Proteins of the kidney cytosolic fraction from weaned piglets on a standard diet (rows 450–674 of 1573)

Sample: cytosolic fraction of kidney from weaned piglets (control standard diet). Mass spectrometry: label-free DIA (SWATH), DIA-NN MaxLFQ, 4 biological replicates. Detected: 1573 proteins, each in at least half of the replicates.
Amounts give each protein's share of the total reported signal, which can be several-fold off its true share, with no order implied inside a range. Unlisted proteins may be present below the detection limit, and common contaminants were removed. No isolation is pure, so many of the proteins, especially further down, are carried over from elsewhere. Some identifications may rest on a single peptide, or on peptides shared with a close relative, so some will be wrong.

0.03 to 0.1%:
gene	protein_name
A1BG	
AARS1	
ACAA2	
ACADL	
ACADS	
ACADSB	
ACAT2	
ACOT13	
ACOT6	
ACSS1	
ACSS3	
ADD1	
AGMAT	
AK3	
ALDH5A1	
ALDOC	
AMBP	
ANXA4	
ANXA7	
AP3B1	
APEH	
API5	
ARCN1	
ATP5F1A	
ATP6V1B1	
AVPR2	
B3GLCT	
BCL2L13	
BLMH	
BPHL	
BPNT1	
CAND1	
CAPN2	
CASP3	
CCNL2	
CCT5	
CDA	
CFL2	
CLTA	
CLTB	
CNTNAP1	
COPE	
COPS4	
COPZ1	
CP	
CRYM	
CSE1L	
CST3	
CTSZ	
DARS1	
DECR1	
DHX9	
DNAH5	
ECHDC1	
EEA1	
EEF1D	
EEF1G	
EIF5A	
EIF6	
ELOB	
EML2	
FABP5	
FKBP4	
GARS1	
GATD3	
GBE1	
GBP1	
GET3	
GLRX3	
GMDS	
GMFB	
GMPPB	
GNS	
GPX1	
GPX3	
HAO1	
HDGF	
HNMT	
HNRNPF	
HOGA1	
HP	
HSPA4	
HSPG2	
IMPA1	
IMPA2	
IQGAP1	
IRAK4	
IVD	
KARS1	
KCTD12	
KPNB1	
KYAT1	
LACTB2	
LCP1	
LOC110255172	Bile acid-CoA:amino acid N-acyltransferase
LXN	
MIOX	
MPP1	
MSN	
MSRA	
MYDGF	
MYL12A	
MYLK	
NAGA	
NAP1L1	
NARS1	
NAXD	
NDRG1	
NKTR	
NME1	
OLA1	
PCBP3	
PCCB	
PCNA	
PHPT1	
PLBD2	
PNPO	
PSMB6	
PSMD1	
PSMD11	
PSMD14	
PSMD8	
PSME2	
PTGES3	
PTPA	
PUS7	
PZP	
QARS1	
RHOA	
RNASET2	
RPLP2	
RPS12	
RPS28	
RPS3	
RSC1A1	
RUVBL2	
SAT2	
SEC31A	
SEPHS2	
SERPINB1	
SERPINB6	
SERPINB9	
SH3GL3	
SHMT2	
SIRPA	
SLC4A4	
SPR	
SRGAP3	
STARD10	
STRAP	
SUB1	
SUCLA2	
SUOX	
SYNCRIP	
TGM2	
THNSL2	
THRAP3	
TNS1	
TSN	
TWF1	
UGDH	
USO1	
VPS35	
VTN	
XPO1	

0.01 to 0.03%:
gene	name
AAMDC	
ACLY	
ACOT11	
ACTN1	
AHSA1	
ALAD	
ALDH16A1	
ANXA11	
ATP1B1	
ATP6V1F	
CHCHD2	
CORO7	
COX17	
CRK	
CYCS	
DCTN2	
DES	
DHFR	
DNAH12	
DPP7	
ECH1	
EIF3J	
EPRS1	
FGB	
FUBP1	
FUCA2	
FUS	
GMPR	
GPHN	
HNRNPR	
HSPA4L	
ILF2	
ISOC1	
ITIH1	
KRT7	
LOC100157017	Glyoxylate reductase/hydroxypyruvate reductase
LOC100622780	Lamina-associated polypeptide 2, isoforms beta/gamma
NADSYN1	
PCBP2	
PCYT2	
PDIA4	
POLR1D	
PPIB	
PPIF	
PPP1R1A	
PPP1R7	
PPP2CA	
PSMA5	
PSMB2	
RAB2A	
RPE	
SARDH	
SH3GLB2	
SPAG8	
TNC	
TNFAIP8	
TRIM28	
UGP2	
UMPS	
VAPB	